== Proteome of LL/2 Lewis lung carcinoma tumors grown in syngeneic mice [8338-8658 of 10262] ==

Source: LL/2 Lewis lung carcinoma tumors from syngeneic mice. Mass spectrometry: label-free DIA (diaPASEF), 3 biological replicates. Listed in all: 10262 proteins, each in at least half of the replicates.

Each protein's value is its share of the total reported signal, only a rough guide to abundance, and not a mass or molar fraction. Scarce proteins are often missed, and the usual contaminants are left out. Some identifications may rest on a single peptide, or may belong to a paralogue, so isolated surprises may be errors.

gene_name,accession,protein,share (ppm),found_in
Tnfrsf12a,Q9CR75,Tumor necrosis factor receptor superfamily member 12A,2.8,3/3
Nox3,Q672J9,NADPH oxidase 3,2.8,3/3
Dlg5,E9Q9R9,Disks large homolog 5,2.8,3/3
Cuedc1,Q8R3V6,CUE domain-containing protein 1,2.8,3/3
Lyve1,Q8BHC0,Lymphatic vessel endothelial hyaluronic acid receptor 1,2.8,2/3
Ppm1m,Q8BU27,Protein phosphatase 1M,2.8,3/3
Hif1a,Q61221,Hypoxia-inducible factor 1-alpha,2.8,3/3
Crlf2,Q8CII9,Cytokine receptor-like factor 2,2.8,3/3
Immp1l,Q9CQU8,Mitochondrial inner membrane protease subunit 1,2.8,3/3
Cep290,Q6A078,Centrosomal protein of 290 kDa,2.8,3/3
Als2cl,Q60I26,ALS2 C-terminal-like protein,2.8,3/3
Ptov1,Q91VU8,Prostate tumor-overexpressed gene 1 protein homolog,2.8,3/3
Cpb2,Q9JHH6,Carboxypeptidase B2,2.8,3/3
Gucy1b1,O54865,Guanylate cyclase soluble subunit beta-1,2.8,3/3
Sgsm3,Q8VCZ6,Small G protein signaling modulator 3,2.8,3/3
Zkscan1,Q8BGS3,Zinc finger protein with KRAB and SCAN domains 1,2.8,3/3
Rab11a,P62492,Ras-related protein Rab-11A,2.8,3/3
Cnn1,Q08091,Calponin-1,2.8,3/3
Nfkbie,O54910,NF-kappa-B inhibitor epsilon,2.8,3/3
Aldh1a3,Q9JHW9,Retinaldehyde dehydrogenase 3,2.8,3/3
Siah2,Q06986,E3 ubiquitin-protein ligase SIAH2,2.8,3/3
Cacnb2,Q8CC27,Voltage-dependent L-type calcium channel subunit beta-2,2.8,3/3
Dlg2,Q91XM9,Disks large homolog 2,2.8,3/3
Mitf,Q08874,Microphthalmia-associated transcription factor,2.8,3/3
Nmrk1,Q91W63,Nicotinamide riboside kinase 1,2.8,3/3
Col7a1,Q63870,Collagen alpha-1(VII) chain,2.8,3/3
Mettl18,Q9CZ09,Histidine protein methyltransferase 1 homolog,2.8,3/3
Dnajc22,Q8CHS2,DnaJ homolog subfamily C member 22,2.8,3/3
Tmub2,Q3V209,Transmembrane and ubiquitin-like domain-containing protein 2,2.8,3/3
Fam83e,Q80XS7,Protein FAM83E,2.7,2/3
Lst1,O08843,Leukocyte-specific transcript 1 protein,2.7,3/3
Gdpgp1,Q3TLS3,GDP-D-glucose phosphorylase 1,2.7,3/3
Herc6,F2Z461,E3 ISG15--protein ligase Herc6,2.7,3/3
Mmp19,Q9JHI0,Matrix metalloproteinase-19,2.7,3/3
Slc36a4,Q8CH36,Neutral amino acid uniporter 4,2.7,3/3
Rhbdf2,Q80WQ6,Inactive rhomboid protein 2,2.7,3/3
Mis18a,Q9CZJ6,Protein Mis18-alpha,2.7,3/3
Mical2,Q8BML1,[F-actin]-monooxygenase MICAL2,2.7,3/3
Tcf20,Q9EPQ8,Transcription factor 20,2.7,3/3
Spn,P15702,Leukosialin,2.7,3/3
Wee1,P47810,Wee1-like protein kinase,2.7,3/3
Ift81,O35594,Intraflagellar transport protein 81 homolog,2.7,3/3
Plekha3,Q9ERS4,Pleckstrin homology domain-containing family A member 3,2.7,3/3
Rad18,Q9QXK2,E3 ubiquitin-protein ligase RAD18,2.7,3/3
Fchsd1,Q6PFY1,F-BAR and double SH3 domains protein 1,2.7,3/3
Slc7a4,Q8BLQ7,Cationic amino acid transporter 4,2.7,3/3
Mospd3,Q8BGG6,Motile sperm domain-containing protein 3,2.7,3/3
Bbs5,Q9CZQ9,BBSome complex member BBS5,2.7,3/3
Mtf1,Q07243,Metal regulatory transcription factor 1,2.7,3/3
Sh3gl3,Q62421,Endophilin-A3,2.7,3/3
Zmat3,O54836,Zinc finger matrin-type protein 3,2.7,3/3
Selenop,P70274,Selenoprotein P,2.7,3/3
Atg13,Q91YI1,Autophagy-related protein 13,2.7,3/3
Apex2,Q68G58,DNA-(apurinic or apyrimidinic site) endonuclease 2,2.7,3/3
Tktl2,Q9D4D4,Transketolase-like protein 2,2.7,2/3
Abcc10,Q8R4P9,ATP-binding cassette sub-family C member 10,2.7,3/3
Plekhm1,Q7TSI1,Pleckstrin homology domain-containing family M member 1,2.7,3/3
Nav3,Q80TN7,Neuron navigator 3,2.7,3/3
Usp20,Q8C6M1,Ubiquitin carboxyl-terminal hydrolase 20,2.7,3/3
Q8VCE4,Q8VCE4,Uncharacterized protein C9orf40 homolog,2.7,3/3
Trim34a,Q99PP6,E3 ubiquitin-protein ligase TRIM34A,2.7,3/3
Gnat1/Gnat3,P20612,Guanine nucleotide-binding protein G(t) subunit alpha-1,2.7,2/3
Fam83d,Q9D7I8,Protein FAM83D,2.7,3/3
Clca3a1,Q9QX15,Calcium-activated chloride channel regulator 3A-1,2.7,3/3
Tcp11l1,Q8BTG3,T-complex protein 11-like protein 1,2.7,3/3
Kansl1,Q80TG1,KAT8 regulatory NSL complex subunit 1,2.7,3/3
Haspin,Q9Z0R0,Serine/threonine-protein kinase haspin,2.7,3/3
Yipf2,Q99LP8,Protein YIPF2,2.7,3/3
Usp43,Q8BUM9,Ubiquitin carboxyl-terminal hydrolase 43,2.7,3/3
Clec11a,O88200,C-type lectin domain family 11 member A,2.7,3/3
Chdh,Q8BJ64,"Choline dehydrogenase, mitochondrial",2.7,3/3
Taf1b,P97358,TATA box-binding protein-associated factor RNA polymerase I subunit B,2.7,3/3
Trim31,Q8R0K2,E3 ubiquitin-protein ligase TRIM31,2.7,3/3
Fkbp14,P59024,Peptidyl-prolyl cis-trans isomerase FKBP14,2.7,3/3
Fmc1,Q9CR13,Protein FMC1 homolog,2.7,3/3
Sec22a,Q8BH47,Vesicle-trafficking protein SEC22a,2.7,3/3
F11,Q91Y47,Coagulation factor XI,2.7,2/3
Rpap2,Q8VC34,Putative RNA polymerase II subunit B1 CTD phosphatase Rpap2,2.7,3/3
Dstyk,Q6XUX1,Dual serine/threonine and tyrosine protein kinase,2.7,3/3
Nufip1,Q9QXX8,FMR1-interacting protein NUFIP1,2.7,3/3
Thrsp,Q62264,Thyroid hormone-inducible hepatic protein,2.7,2/3
Ace,P09470,Angiotensin-converting enzyme,2.7,3/3
Clec16a,Q80U30,Protein CLEC16A,2.7,3/3
Iglc2,P01844,Ig lambda-2 chain C region,2.7,3/3
Syngr1,O55100,Synaptogyrin-1,2.7,3/3
Mib2,Q8R516,E3 ubiquitin-protein ligase MIB2,2.7,3/3
Prkch,P23298,Protein kinase C eta type,2.7,3/3
Senp6,Q6P7W0,Sentrin-specific protease 6,2.7,3/3
P01786,P01786,Ig heavy chain V region MOPC 47A,2.7,3/3
Crlf1,Q9JM58,Cytokine receptor-like factor 1,2.7,3/3
Rusc2,Q80U22,AP-4 complex accessory subunit RUSC2,2.7,3/3
Zc2hc1a,Q8BJH1,Zinc finger C2HC domain-containing protein 1A,2.7,3/3
Tcf4,Q60722,Transcription factor 4,2.7,3/3
Trappc6a,Q78XR0,Trafficking protein particle complex subunit 6A,2.7,3/3
Fam107b,Q3TGF2,Protein FAM107B,2.7,3/3
Srgap3,Q812A2,SLIT-ROBO Rho GTPase-activating protein 3,2.7,3/3
Tirap,Q99JY1,Toll/interleukin-1 receptor domain-containing adapter protein,2.7,3/3
E2f3,O35261,Transcription factor E2F3,2.6,3/3
Kctd13,Q8BGV7,BTB/POZ domain-containing adapter for CUL3-mediated RhoA degradation protein 1,2.6,3/3
Ginm1,Q91WR6,Glycoprotein integral membrane protein 1,2.6,3/3
N4bp3,Q8C7U1,NEDD4-binding protein 3,2.6,3/3
Klhl18,E9Q4F2,Kelch-like protein 18,2.6,3/3
Twist1,P26687,Twist-related protein 1,2.6,3/3
Ppp2r3c,Q9JK24,Serine/threonine-protein phosphatase 2A regulatory subunit B'' subunit gamma,2.6,3/3
Zfp64,Q99KE8,Zinc finger protein 64,2.6,3/3
Cdin1,Q3U4G0,CDAN1-interacting nuclease 1,2.6,3/3
Arl6ip4,Q9JM93,ADP-ribosylation factor-like protein 6-interacting protein 4,2.6,3/3
Tmem39a,Q9CYC3,Transmembrane protein 39A,2.6,3/3
Q99KU6,Q99KU6,Bombesin receptor-activated protein C6orf89 homolog,2.6,3/3
Mink1,Q9JM52,Misshapen-like kinase 1,2.6,3/3
Arhgef5,E9Q7D5,Rho guanine nucleotide exchange factor 5,2.6,3/3
Hoxd10,P28359,Homeobox protein Hox-D10,2.6,3/3
Etv3,Q8R4Z4,ETS translocation variant 3,2.6,3/3
Hmbox1,Q8BJA3,Homeobox-containing protein 1,2.6,3/3
Gtf2h1,Q9DBA9,General transcription factor IIH subunit 1,2.6,3/3
Stxbp4,Q9WV89,Syntaxin-binding protein 4,2.6,3/3
Khdrbs3,Q9R226,"KH domain-containing, RNA-binding, signal transduction-associated protein 3",2.6,3/3
Tm2d1,Q99MB3,TM2 domain-containing protein 1,2.6,3/3
Tceal9,Q9DD24,Transcription elongation factor A protein-like 9,2.6,3/3
Parp8,Q3UD82,Protein mono-ADP-ribosyltransferase PARP8,2.6,3/3
Gtse1,Q8R080,G2 and S phase-expressed protein 1,2.6,3/3
Gas2,P11862,Growth arrest-specific protein 2,2.6,3/3
Tmem175,Q9CXY1,Endosomal/lysosomal proton channel TMEM175,2.6,3/3
Rbm18,Q9CR83,Probable RNA-binding protein 18,2.6,3/3
Pcgf6,Q99NA9,Polycomb group RING finger protein 6,2.6,3/3
Ttc12,Q8BW49,Tetratricopeptide repeat protein 12,2.6,3/3
Gp9,O88186,Platelet glycoprotein IX,2.6,3/3
Dmwd,Q08274,Dystrophia myotonica WD repeat-containing protein,2.6,3/3
Aph1c,Q9DCZ9,Putative gamma-secretase subunit APH-1C,2.6,3/3
Tspan2,Q922J6,Tetraspanin-2,2.6,2/3
Epsti1,Q8VDI1,Epithelial-stromal interaction protein 1,2.6,3/3
Plac9,Q8K262,Placenta-specific protein 9,2.6,3/3
Masp1,P98064,Mannan-binding lectin serine protease 1,2.6,3/3
Gas6,Q61592,Growth arrest-specific protein 6,2.6,3/3
Map3k11,Q80XI6,Mitogen-activated protein kinase kinase kinase 11,2.6,3/3
Coa5,Q99M07,Cytochrome c oxidase assembly factor 5,2.6,3/3
Nthl1,O35980,Endonuclease III-like protein 1,2.6,3/3
Smo,P56726,Protein smoothened,2.6,3/3
Tmem184c,Q3TPR7,Transmembrane protein 184C,2.6,3/3
Insig1,Q8BGI3,Insulin-induced gene 1 protein,2.6,3/3
Pxylp1,Q8BHA9,2-phosphoxylose phosphatase 1,2.6,3/3
Pkn3,Q8K045,Serine/threonine-protein kinase N3,2.6,3/3
Gem,P55041,GTP-binding protein GEM,2.6,3/3
Ripor2,Q80U16,Rho family-interacting cell polarization regulator 2,2.6,3/3
Blzf1,Q8R2X8,Golgin-45,2.6,3/3
Leng1,Q9DB98,Leukocyte receptor cluster member 1 homolog,2.6,3/3
Gigyf1,Q99MR1,GRB10-interacting GYF protein 1,2.6,3/3
Tmem268,Q8R239,Transmembrane protein 268,2.5,3/3
Zscan26,Q5RJ54,Zinc finger and SCAN domain-containing protein 26,2.5,3/3
Pkhd1l1,Q80ZA4,Fibrocystin-L,2.5,3/3
Ttyh3,Q6P5F7,Protein tweety homolog 3,2.5,3/3
Nbr1,P97432,Next to BRCA1 gene 1 protein,2.5,3/3
Ppm1e,Q80TL0,Protein phosphatase 1E,2.5,3/3
Foxs1,Q61574,Forkhead box protein S1,2.5,3/3
Mboat1,Q8BH98,Membrane-bound glycerophospholipid O-acyltransferase 1,2.5,3/3
Il1r2,P27931,Interleukin-1 receptor type 2,2.5,3/3
Ndst2,P52850,Bifunctional heparan sulfate N-deacetylase/N-sulfotransferase 2,2.5,3/3
Txnl4b,Q8BUH1,Thioredoxin-like protein 4B,2.5,3/3
Wrap73,Q9JM98,WD repeat-containing protein WRAP73,2.5,3/3
Pdpn,Q62011,Podoplanin,2.5,3/3
Axin1,O35625,Axin-1,2.5,3/3
Mcpt4,P21812,Mast cell protease 4,2.5,3/3
Tctn1,Q8BZ64,Tectonic-1,2.5,2/3
Fbxo10,Q7TQF2,F-box only protein 10,2.5,3/3
Slc35e2a,Q8C811,Solute carrier family 35 member E2A,2.5,3/3
Dmac1,Q9CQ00,Distal membrane-arm assembly complex protein 1,2.5,3/3
Lrp6,O88572,Low-density lipoprotein receptor-related protein 6,2.5,3/3
Ces1f,Q91WU0,Carboxylesterase 1F,2.5,3/3
Cpxm1,Q9Z100,Probable carboxypeptidase X1,2.5,2/3
Jup,Q02257,Junction plakoglobin,2.5,3/3
Znf672,Q99LH4,Zinc finger protein 672,2.5,3/3
Abhd17c,Q8VCV1,Alpha/beta hydrolase domain-containing protein 17C,2.5,3/3
Cerk,Q8K4Q7,Ceramide kinase,2.5,3/3
Syp,Q62277,Synaptophysin,2.5,2/3
Zdhhc8,Q5Y5T5,Palmitoyltransferase ZDHHC8,2.5,3/3
Shank3,Q4ACU6,SH3 and multiple ankyrin repeat domains protein 3,2.5,3/3
Pradc1,Q9D9N8,Protease-associated domain-containing protein 1,2.5,3/3
Bmal1,Q9WTL8,Basic helix-loop-helix ARNT-like protein 1,2.5,3/3
Donson,Q9QXP4,Protein downstream neighbor of Son,2.5,3/3
Nudt6,Q8CH40,Nucleoside diphosphate-linked moiety X motif 6,2.5,3/3
Aste1,Q8BIR2,Single-strand DNA endonuclease ASTE1,2.5,3/3
Coq10b,Q3THF9,"Coenzyme Q-binding protein COQ10 homolog B, mitochondrial",2.5,3/3
Acan,Q61282,Aggrecan core protein,2.5,3/3
Slc35d1,A2AKQ0,Nucleotide sugar transporter SLC35D1,2.5,3/3
Med19,Q8C1S0,Mediator of RNA polymerase II transcription subunit 19,2.5,3/3
Alkbh8,Q80Y20,tRNA (carboxymethyluridine(34)-5-O)-methyltransferase ALKBH8,2.5,3/3
Ptms,Q9D0J8,Parathymosin,2.5,3/3
Irak3,Q8K4B2,Interleukin-1 receptor-associated kinase 3,2.5,3/3
Myzap,Q3UIJ9,Myocardial zonula adherens protein,2.5,3/3
Apcs,P12246,Serum amyloid P-component,2.5,3/3
Rassf8,Q8CJ96,Ras association domain-containing protein 8,2.5,3/3
Ttll4,Q80UG8,Tubulin monoglutamylase TTLL4,2.5,3/3
Pag1,Q3U1F9,Phosphoprotein associated with glycosphingolipid-enriched microdomains 1,2.5,3/3
Apoc2,Q05020,Apolipoprotein C-II,2.5,3/3
Pard6b,Q9JK83,Partitioning defective 6 homolog beta,2.5,3/3
St8sia4,Q64692,"CMP-N-acetylneuraminate-poly-alpha-2,8-sialyltransferase",2.5,3/3
Cibar1,Q8BP22,CBY1-interacting BAR domain-containing protein 1,2.5,3/3
Ccn1,P18406,CCN family member 1,2.5,3/3
Nsun7,Q14AW5,Putative methyltransferase NSUN7,2.5,3/3
Fgd3,O88842,"FYVE, RhoGEF and PH domain-containing protein 3",2.5,3/3
Xpnpep2,B1AVD1,Xaa-Pro aminopeptidase 2,2.5,2/3
Tspan15,F7BWT7,Tetraspanin-15,2.5,3/3
Sass6,Q80UK7,Spindle assembly abnormal protein 6 homolog,2.5,3/3
Q80X32,Q80X32,UPF0461 protein C5orf24 homolog,2.5,3/3
Ing3,Q8VEK6,Inhibitor of growth protein 3,2.5,3/3
Dennd5a,Q6PAL8,DENN domain-containing protein 5A,2.5,3/3
Gpr34,Q9R1K6,Probable G-protein coupled receptor 34,2.5,3/3
Prpf40b,Q80W14,Pre-mRNA-processing factor 40 homolog B,2.5,3/3
Slc35f2,Q7TML3,Solute carrier family 35 member F2,2.5,3/3
Itgb4,A2A863,Integrin beta-4,2.5,3/3
Irf1,P15314,Interferon regulatory factor 1,2.5,3/3
Dennd1c,Q8CFK6,DENN domain-containing protein 1C,2.4,3/3
Sox9,Q04887,Transcription factor SOX-9,2.4,3/3
Porcn,Q9JJJ7,Protein-serine O-palmitoleoyltransferase porcupine,2.4,3/3
Pros1,Q08761,Vitamin K-dependent protein S,2.4,3/3
Glod5,Q9D8I3,Glyoxalase domain-containing protein 5,2.4,2/3
Arid5b,Q8BM75,AT-rich interactive domain-containing protein 5B,2.4,3/3
Sod3,O09164,Extracellular superoxide dismutase [Cu-Zn],2.4,3/3
Aqp5,Q9WTY4,Aquaporin-5,2.4,3/3
Msln,Q61468,Mesothelin,2.4,3/3
Prxl2c,Q9D1A0,Peroxiredoxin-like 2C,2.4,3/3
Id3,P41133,DNA-binding protein inhibitor ID-3,2.4,3/3
Pms2,P54279,Mismatch repair endonuclease PMS2,2.4,3/3
Neurl4,Q5NCX5,Neuralized-like protein 4,2.4,3/3
Runx3,Q64131,Runt-related transcription factor 3,2.4,3/3
Retn,Q99P87,Resistin,2.4,3/3
Zfp809,G3X9G7,Zinc finger protein 809,2.4,3/3
Q8BGC1,Q8BGC1,UPF0489 protein C5orf22 homolog,2.4,3/3
Sema4d,O09126,Semaphorin-4D,2.4,3/3
Endov,Q8C9A2,Endonuclease V,2.4,3/3
Rad51b,O35719,DNA repair protein RAD51 homolog 2,2.4,3/3
Xlr,P05531,X-linked lymphocyte-regulated protein PM1,2.4,3/3
Sgo2a,Q7TSY8,Shugoshin 2A,2.4,3/3
Gli3,Q61602,Transcriptional activator GLI3,2.4,3/3
Gsap,Q3TCV3,Gamma-secretase-activating protein,2.4,3/3
Ganc,Q8BVW0,Neutral alpha-glucosidase C,2.4,3/3
Kat2b,Q9JHD1,Histone acetyltransferase KAT2B,2.4,3/3
Dcp2,Q9CYC6,m7GpppN-mRNA hydrolase,2.4,3/3
Ccdc77,Q9CZH8,Coiled-coil domain-containing protein 77,2.4,3/3
Noct,O35710,Nocturnin,2.4,3/3
Fhip1b,Q3U2I3,FHF complex subunit HOOK-interacting protein 1B,2.4,3/3
Btbd3,P58545,BTB/POZ domain-containing protein 3,2.4,2/3
Nacc2,Q9DCM7,Nucleus accumbens-associated protein 2,2.4,3/3
Q9CWB7,Q9CWB7,Glutaredoxin-like protein C5orf63 homolog,2.4,3/3
Slc19a2,Q9EQN9,Thiamine transporter 1,2.4,3/3
Bcdin3d,Q91YP1,RNA 5'-monophosphate methyltransferase,2.4,3/3
Ddit4,Q9D3F7,DNA damage-inducible transcript 4 protein,2.4,3/3
Ift80,Q8K057,Intraflagellar transport protein 80 homolog,2.4,3/3
Cyp2d26,Q8CIM7,Cytochrome P450 2D26,2.4,3/3
Tlr12,Q6QNU9,Toll-like receptor 12,2.4,3/3
Znf467,Q8JZL0,Zinc finger protein 467,2.4,3/3
Znf260,Q62513,Zinc finger protein 260,2.4,3/3
Hid1,Q8R1F6,Protein HID1,2.4,3/3
Slc9a7,Q8BLV3,Sodium/hydrogen exchanger 7,2.4,3/3
Mastl,Q8C0P0,Serine/threonine-protein kinase greatwall,2.4,3/3
Fli1,P26323,Friend leukemia integration 1 transcription factor,2.4,3/3
Ighmbp2,P40694,DNA-binding protein SMUBP-2,2.4,3/3
Cenpm,Q9CQA0,Centromere protein M,2.4,3/3
Chst7,Q9EP78,Carbohydrate sulfotransferase 7,2.4,2/3
Dcx,O88809,Neuronal migration protein doublecortin,2.4,3/3
Crtc3,Q91X84,CREB-regulated transcription coactivator 3,2.4,3/3
Cdc6,O89033,Cell division control protein 6 homolog,2.4,3/3
Slamf1,Q9QUM4,Signaling lymphocytic activation molecule,2.4,2/3
Lrrc42,Q8R2U7,Leucine-rich repeat-containing protein 42,2.4,3/3
Rusc1,Q8BG26,AP-4 complex accessory subunit RUSC1,2.4,3/3
Ift70b,Q9CY00,Intraflagellar transport protein 70B,2.4,3/3
Rxylt1,Q8VDX6,Ribitol-5-phosphate xylosyltransferase 1,2.4,3/3
Coprs,Q9CQ13,Coordinator of PRMT5 and differentiation stimulator,2.4,3/3
Tbc1d14,Q8CGA2,TBC1 domain family member 14,2.4,3/3
Homer2,Q9QWW1,Homer protein homolog 2,2.4,3/3
Ggact,Q923B0,Gamma-glutamylaminecyclotransferase,2.4,3/3
Blnk,Q9QUN3,B-cell linker protein,2.4,3/3
Bbs4,Q8C1Z7,BBSome complex member BBS4,2.4,3/3
Top3a,O70157,DNA topoisomerase 3-alpha,2.4,3/3
Rcor2,Q8C796,REST corepressor 2,2.4,3/3
Atrnl1,Q6A051,Attractin-like protein 1,2.3,3/3
Slc44a3,Q921V7,Choline transporter-like protein 3,2.3,3/3
Tmc6,Q7TN60,Transmembrane channel-like protein 6,2.3,3/3
Fbxo21,Q8VDH1,F-box only protein 21,2.3,3/3
Cyp2u1,Q9CX98,Cytochrome P450 2U1,2.3,3/3
Atf6,F6VAN0,Cyclic AMP-dependent transcription factor ATF-6 alpha,2.3,3/3
Slc66a2,Q80XM9,Solute carrier family 66 member 2,2.3,3/3
Clec1b,Q9JL99,C-type lectin domain family 1 member B,2.3,3/3
Jpt1,P97825,Jupiter microtubule associated homolog 1,2.3,3/3
Smim1,P0C8K7,Small integral membrane protein 1,2.3,3/3
Stard13,Q923Q2,StAR-related lipid transfer protein 13,2.3,3/3
Plpp7,Q91WB2,Inactive phospholipid phosphatase 7,2.3,3/3
Il36g,Q8R460,Interleukin-36 gamma,2.3,2/3
Nbea,Q9EPN1,Neurobeachin,2.3,3/3
Custos,Q3UY34,Protein CUSTOS,2.3,3/3
Nfkbil1,O88995,NF-kappa-B inhibitor-like protein 1,2.3,3/3
Klc3,Q91W40,Kinesin light chain 3,2.3,3/3
Eola1,Q9D1F3,Protein EOLA1,2.3,3/3
Ttc39a,A2ACP1,Tetratricopeptide repeat protein 39A,2.3,3/3
Vill,Q91YD6,Villin-like protein,2.3,3/3
Tesk1,O70146,Dual specificity testis-specific protein kinase 1,2.3,3/3
Pde8a,O88502,"High affinity cAMP-specific and IBMX-insensitive 3',5'-cyclic phosphodiesterase 8A",2.3,3/3
Synpo2,Q91YE8,Synaptopodin-2,2.3,3/3
Slc35g1,Q8BY79,Solute carrier family 35 member G1,2.3,3/3
Znf263,Q8CF60,Zinc finger protein 263,2.3,3/3
Snrnp48,Q9D361,U11/U12 small nuclear ribonucleoprotein 48 kDa protein,2.3,3/3
Zdhhc24,Q6IR37,Probable palmitoyltransferase ZDHHC24,2.3,3/3
Klhl12,Q8BZM0,Kelch-like protein 12,2.3,3/3
Ago3,Q8CJF9,Protein argonaute-3,2.3,3/3
Rtel1,Q0VGM9,Regulator of telomere elongation helicase 1,2.3,3/3
Mrgpra2b,Q91WW4,Mas-related G-protein coupled receptor member A2B,2.3,2/3
Dusp28,Q8BTR5,Dual specificity phosphatase 28,2.3,3/3
Ptp4a3,Q9D658,Protein tyrosine phosphatase type IVA 3,2.3,3/3
Slx1b,Q8BX32,Structure-specific endonuclease subunit SLX1,2.3,3/3
Gch1,Q05915,GTP cyclohydrolase 1,2.3,3/3
Amn1,B8JKV0,Protein AMN1 homolog,2.3,3/3
Mansc1,Q9CR33,MANSC domain-containing protein 1,2.3,2/3
Galnt6,Q8C7U7,Polypeptide N-acetylgalactosaminyltransferase 6,2.3,3/3
Ccdc126,Q8BIS8,Coiled-coil domain-containing protein 126,2.3,3/3
Slf2,Q6P9P0,SMC5-SMC6 complex localization factor protein 2,2.3,3/3
Zfp26,P10076,Zinc finger protein 26,2.3,3/3
Sgtb,Q8VD33,Small glutamine-rich tetratricopeptide repeat-containing protein beta,2.3,3/3
Milr1,Q3TB92,Allergin-1,2.3,3/3
Smox,Q99K82,Spermine oxidase,2.3,3/3
Ift122,Q6NWV3,Intraflagellar transport protein 122 homolog,2.3,3/3
Fam117b,Q3U3E2,Protein FAM117B,2.3,3/3